PS 22:6_18:0

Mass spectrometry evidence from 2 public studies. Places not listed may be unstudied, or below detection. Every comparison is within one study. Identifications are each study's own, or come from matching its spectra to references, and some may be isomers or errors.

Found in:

• U2OS cells (Homo sapiens)  1 study
• lung (Mus musculus)  1 study
• lung (Mus musculus with Mycobacterium tuberculosis)  1 study